Title: Plasmodium falciparum PF3D7_0310300 – Phosphoglycerate mutase, putative

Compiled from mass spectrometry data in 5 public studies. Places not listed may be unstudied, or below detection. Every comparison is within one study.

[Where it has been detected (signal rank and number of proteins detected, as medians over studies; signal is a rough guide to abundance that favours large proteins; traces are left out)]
- gametocytes | #760 of 4300 (1 study)
- stage V gametocytes | #590 of 2300 (1 study)
- cultured cells | #900 of 3800 (2 studies, 820 to 990)
- asexual blood stage (Plasmodium falciparum with Homo sapiens) | #1300 of 5900 (1 study)
- cultured cells (Plasmodium falciparum with Homo sapiens) | #1000 of 2500 (1 study)

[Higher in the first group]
- DPL deletion vs wild type, day 6 — Plasmodium falciparum IGP2 gametocytes in cultured human red blood cells — 1.9× (n=4)
- DPL deletion vs wild type, day 9 — Plasmodium falciparum IGP2 gametocytes in cultured human red blood cells — 1.7× (n=4)

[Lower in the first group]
- GID2 knockout vs wild type — Plasmodium falciparum parasites in cultured human red blood cells, whole cell lysate — 1.9× (n=5)
- GD1 knockout vs wild type, day 5 — Plasmodium falciparum gametocytes in cultured human red blood cells — 1.8× (n=5)